# Polar metabolites in kidney of sedentary adult female F344 rats (ion-pair LC-MS, negative mode)

Kidneys were taken from six-month-old female Fischer 344 rats that served as sedentary controls in an eight-week treadmill endurance training study. These controls were placed on a stationary treadmill for short sessions on the same schedule as the trained animals. The frozen tissue was powdered and analysed by ion-pair reversed-phase liquid chromatography with negative-mode mass spectrometry, a method suited to charged, water-soluble metabolites such as nucleotides, sugar phosphates and organic acids.

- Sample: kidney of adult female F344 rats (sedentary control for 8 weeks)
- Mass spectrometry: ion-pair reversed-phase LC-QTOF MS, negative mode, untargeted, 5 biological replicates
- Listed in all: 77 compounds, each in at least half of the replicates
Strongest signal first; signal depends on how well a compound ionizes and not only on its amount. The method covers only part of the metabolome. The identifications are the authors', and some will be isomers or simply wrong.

rank	compound
1	AMP
2	NAD+
3	UDP-N-acetylglucosamine
4	UDP-glucose
5	ADP
6	Glutathione disulfide
7	Glycerol 3-phosphate
8	Taurine
9	UDP-glucuronic acid
10	Xanthine
11	UMP
12	ATP
13	FAD
14	Glutamic acid
15	Hexose phosphate
16	NADH
17	IMP
18	NADP+
19	Inosine
20	Hypoxanthine
21	Lactic acid
22	GMP
23	Leucine or Isoleucine
24	Acetyl-CoA
25	Leucine
26	Pentose phosphate
27	Sedoheptulose 7-phosphate
28	GDP
29	Hexose
30	Fructose 6-phosphate
31	N-Acetylglucosamine 1-phosphate
32	Pyruvic acid
33	Adenosine
34	Glucose
35	Tryptophan
36	Citric acid or Isocitric acid
37	Tyrosine
38	Pantothenic acid
39	CMP
40	Glutamine
41	UDP
42	Fumaric acid
43	Phenylalanine
44	Methionine
45	Aspartic acid
46	GTP
47	Isoleucine
48	UTP
49	Succinic acid
50	Valine
51	Gluconic acid
52	Fructose 1,6-bisphosphate
53	Malic acid
54	Histidine
55	Threonine
56	Alanine
57	Ribose 5-phosphate
58	Glutathione
59	6-Phosphogluconic acid
60	2-Phosphoglyceric acid or 3-Phosphoglyceric acid
61	Creatine
62	Asparagine
63	Proline
64	NADPH
65	Phosphoenolpyruvic acid
66	Phosphocreatine
67	Erythrose 4-phosphate
68	Citrulline
69	Phosphoserine
70	Arginine
71	Phenylpyruvic acid
72	Ornithine
73	Dihydroxyacetone phosphate
74	2-Oxoglutaric acid
75	Creatinine
76	Acetylphosphate
77	Homocysteic acid

Nucleotides and nucleotide sugars dominate the list: AMP, NAD+, UDP-N-acetylglucosamine, UDP-glucose and UDP-glucuronic acid rank highest, along with taurine, an abundant renal osmolyte. AMP gives a much stronger signal than ATP, and glutathione disulfide far more than reduced glutathione. This pattern commonly reflects nucleotide breakdown and thiol oxidation during tissue harvest and extraction, and signal strength also depends on how readily each compound ionizes.